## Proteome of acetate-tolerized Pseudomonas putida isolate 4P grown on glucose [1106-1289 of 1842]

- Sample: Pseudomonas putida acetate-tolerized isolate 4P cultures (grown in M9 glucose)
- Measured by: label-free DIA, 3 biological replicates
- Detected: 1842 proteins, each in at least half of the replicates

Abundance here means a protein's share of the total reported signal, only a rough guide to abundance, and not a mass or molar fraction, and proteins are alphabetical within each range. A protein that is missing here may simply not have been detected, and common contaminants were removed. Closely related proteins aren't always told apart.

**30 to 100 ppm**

| gene name | protein name |
| --- | --- |
| aer-2 | Aerotaxis receptor Aer-2 |
| algW | HtrA-like protease AlgW |
| arcD | Arginine/ornithine antiporter |
| aroK | Shikimate kinase |
| aruF | Arginine N-succinyltransferase |
| aspC | Aspartate aminotransferase |
| astE | Succinylglutamate desuccinylase |
| bioA | Adenosylmethionine-8-amino-7-oxononanoate aminotransferase |
| bioH | Biotin biosynthesis protein BioH |
| ccmE | Cytochrome c-type biogenesis protein CcmE |
| ccoO-2 | Cytochrome c oxidase, cbb3-type, subunit II |
| cdsA | Phosphatidate cytidylyltransferase |
| chev-2 | Chemotaxis protein CheV |
| coaE | Dephospho-CoA kinase |
| cobI | Precorrin-2 C20-methyltransferase |
| cobJ | Precorrin-3B C17-methyltransferase |
| cpoB | Cell division coordinator CpoB |
| cyaY | Iron-sulfur cluster assembly protein CyaY |
| cysM | Cysteine synthase |
| cysP | Sulfate ABC transporter, periplasmic sulfate-binding protein |
| dapE | Succinyl-diaminopimelate desuccinylase |
| dut | Deoxyuridine 5'-triphosphate nucleotidohydrolase |
| epd | D-erythrose-4-phosphate dehydrogenase |
| estC | Carboxylesterase |
| fadD2 | Long-chain-fatty-acid--CoA ligase |
| fkpB | Peptidyl-prolyl cis-trans isomerase |
| fliF | Flagellar M-ring protein |
| fliI | Flagellum-specific ATP synthase FliI |
| fliM | Flagellar motor switch protein FliM |
| folC | Folylpolyglutamate synthetase |
| gcvH2 | Glycine cleavage system H protein 2 |
| gcvT | Aminomethyltransferase |
| ggt-2 | Gamma-glutamyltransferase |
| gmhA | Phosphoheptose isomerase |
| gmk | Guanylate kinase |
| hemC | Porphobilinogen deaminase |
| hemH | Ferrochelatase |
| hflD | High frequency lysogenization protein HflD homolog |
| hisF | Imidazole glycerol phosphate synthase subunit HisF |
| hisI | Phosphoribosyl-AMP cyclohydrolase |
| holA | DNA polymerase III, delta subunit |
| ivd | Isovaleryl-CoA dehydrogenase |
| lolB | Outer-membrane lipoprotein LolB |
| lpd3 | Dihydrolipoyl dehydrogenase |
| maf-2 | 7-methyl-GTP pyrophosphatase |
| mcpA | Methyl-accepting chemotaxis protein McpA |
| metW | Methionine biosynthesis protein |
| minC | Probable septum site-determining protein MinC |
| minE | Cell division topological specificity factor |
| murB | UDP-N-acetylenolpyruvoylglucosamine reductase |
| nuoA | NADH-quinone oxidoreductase subunit A |
| nuoL | NADH dehydrogenase I, L subunit |
| pdxJ | Pyridoxine 5'-phosphate synthase |
| petB | Cytochrome b |
| pgi1 | Glucose-6-phosphate isomerase 1 |
| plsB | Glycerol-3-phosphate acyltransferase |
| pprA | Alginate biosynthesis protein PprA |
| PP_0017 | Transcriptional regulator MvaT, P16 subunit, putative |
| PP_0103 | Cytochrome c oxidase subunit 2 |
| PP_0126 | Cytochrome c4 |
| PP_0127 | Thiol:disulfide interchange protein |
| PP_0201 | YbaK/aminoacyl-tRNA synthetase-associated domain-containing protein |
| PP_0228 | Serine acetyltransferase |
| PP_0346 | Heptose kinase WapQ, putative |
| PP_0347 | Serine/threonine protein kinase |
| PP_0382 | Carbon-nitrogen hydrolase family protein |
| PP_0412 | Polyamine ABC transporter, periplasmic polyamine-binding protein |
| PP_0423 | BPL/LPL catalytic domain-containing protein |
| PP_0541 | Acetyltransferase, GNAT family |
| PP_0592 | Oxidoreductase, short chain dehydrogenase/reductase family |
| PP_0707 | Membrane protein, putative |
| PP_0742 | Renalase |
| PP_0743 | Conserved protein with NAD(P)-binding Rossmann-fold domain |
| PP_0765 | Adhesin |
| PP_0768 | Response regulator/TPR domain protein |
| PP_0803 | Protein secretion ABC efflux system, membrane fusion protein |
| PP_0841 | Rrf2 family protein |
| PP_0848 | Donor of Fe2+ and regulator of cysteine desulfurase activity |
| PP_0859 | Carbon-nitrogen hydrolase family protein |
| PP_0939 | Carbon-nitrogen hydrolase family protein |
| PP_0956 | Phosphatase, YrbI family |
| PP_1066 | Sigma-54 dependent response regulator |
| PP_1104 | AotO-related protein |
| PP_1120 | Uncharacterized protein |
| PP_1122 | OmpA family protein |
| PP_1126 | Hydrolase, putative |
| PP_1131 | Outer membrane lipoprotein, putative |
| PP_1204 | Lipoprotein, putative |
| PP_1214 | Probable transcriptional regulatory protein PP_1214 |
| PP_1262 | Transcriptional regulator, LysR family |
| PP_1372 | AAA+ ATPase domain-containing protein |
| PP_1373 | Low-affinity inorganic phosphate transporter |
| PP_1400 | Dicarboxylate MFS transporter |
| PP_1412 | Enoyl-CoA hydratase/isomerase family protein |
| PP_1442 | Proteinase inhibitor I42 chagasin domain-containing protein |
| PP_1510 | Carboxyvinyl-carboxyphosphonate phosphorylmutase, putative |
| PP_1519 | Lipoprotein, putative |
| PP_1617 | Esterase, putative |
| PP_1663 | Dehydrogenase |
| PP_1743 | Sodium:solute symporter family protein |
| PP_1775 | Metallo-beta-lactamase family protein |
| PP_1821 | Glutathione S-transferase family protein |
| PP_1822 | GST N-terminal domain-containing protein |
| PP_1842 | Glutamine amidotransferase, class I |
| PP_1898 | MotA/TolQ/ExbB proton channel family protein |
| PP_1959 | Uncharacterized protein |
| PP_1992 | Semialdehyde dehydrogenase family protein |
| PP_1998 | Cell division protein |
| PP_2084 | Putative 4-hydroxy-4-methyl-2-oxoglutarate aldolase |
| PP_2130 | Soluble lytic transglycosylase, putative |
| PP_2144 | Transcriptional regulator, TetR family |
| PP_2206 | Peptidase, U32 family |
| PP_2258 | Sensory box protein |
| PP_2323 | Conserved domain protein |
| PP_2827 | Alcohol dehydrogenase, zinc-containing |
| PP_2969 | Repressor of copper utilisation proteins |
| PP_3186 | Transcriptional activator, putative |
| PP_3361 | Aminotransferase, class III |
| PP_3377 | 2-ketogluconate transporter, putative |
| PP_3558 | Amino acid transporter, periplasmic amino acid-binding protein, putative |
| PP_3591 | Malate dehydrogenase, putative |
| PP_3603 | Transcriptional regulator, GntR family |
| PP_3638 | Acyl-CoA dehydrogenase, putative |
| PP_3644 | Monooxygenase subunit, putative |
| PP_3649 | Transcriptional regulator, GntR family |
| PP_3742 | Glutathione S-transferase family protein |
| PP_3804 | Metal ABC transporter substrate-binding protein |
| PP_3922 | SohB protein, peptidase U7 family |
| PP_3997 | Glycosyl transferase, putative |
| PP_4018 | Acetyltransferase, GNAT family |
| PP_4065 | 3-methylcrotonyl-CoA carboxylase, beta subunit, putative |
| PP_4277 | Transcriptional regulator, GntR family |
| PP_4334 | ParA family protein |
| PP_4483 | Basic amino acid ABC transporter, ATP-binding protein |
| PP_4535 | DUF3732 domain-containing protein |
| PP_4594 | Cystathionine gamma-synthase, putative |
| PP_4657 | Metallopeptidase, zinc binding |
| PP_4669 | OmpA family protein |
| PP_4692 | Aminotransferase, class I |
| PP_4760 | Alcohol dehydrogenase, zinc-containing |
| PP_4770 | DUF2076 domain-containing protein |
| PP_4897 | N-acetylmuramoyl-L-alanine amidase |
| PP_4919 | MutT/nudix family protein |
| PP_4923 | Outer membrane efflux protein |
| PP_4961 | Lipoprotein, putative |
| PP_5070 | ParA family protein |
| PP_5090 | Cell division protein |
| PP_5100 | dITP/XTP pyrophosphatase |
| PP_5114 | Ribosomal RNA small subunit methyltransferase D |
| PP_5153 | Fumarylacetoacetate hydrolase family protein |
| PP_5154 | Oxidoreductase, FAD-binding, putative |
| PP_5165 | Lipoprotein, putative |
| PP_5203 | 5-formyltetrahydrofolate cyclo-ligase |
| PP_5207 | ABC transporter, ATP-binding protein/permease protein, putative |
| PP_5212 | Oxidoreductase, iron-sulfur-binding |
| PP_5229 | DUF484 family protein |
| PP_5258 | Aldehyde dehydrogenase family protein |
| PP_5273 | Oxidoreductase, putative |
| PP_5279 | (S)-ureidoglycine aminohydrolase cupin domain-containing protein |
| PP_5322 | Metal ion transporter, putative |
| prmA | Ribosomal protein L11 methyltransferase |
| psd | Phosphatidylserine decarboxylase proenzyme |
| purN | Phosphoribosylglycinamide formyltransferase |
| queC | 7-cyano-7-deazaguanine synthase |
| recG | ATP-dependent DNA helicase RecG |
| rhlB | ATP-dependent RNA helicase RhlB |
| rimM | Ribosome maturation factor RimM |
| rlmJ | Ribosomal RNA large subunit methyltransferase J |
| rmd | Oxidoreductase Rmd |
| rnc | Ribonuclease 3 |
| sdhE | FAD assembly factor SdhE |
| smpB | SsrA-binding protein |
| sodA | Superoxide dismutase |
| ssuF | Organosulfonate utilization protein SsuF |
| surE | 5'-nucleotidase SurE |
| tesB | Acyl-CoA thioesterase II |
| tolA | Biopolymer transport protein TolA |
| tolR | Biopolymer transport protein TolR |
| trmB | tRNA (guanine-N(7)-)-methyltransferase |
| tsaD | tRNA N6-adenosine threonylcarbamoyltransferase |
| ttg2B | Toluene tolerance ABC efflux transporter, permease |
| ttg2D | Toluene-tolerance protein |
| ubiF | 2-octaprenyl-3-methyl-6-methoxy-1,4-benzoquinol hydroxylase |
| waaF | Heptosyltransferase II |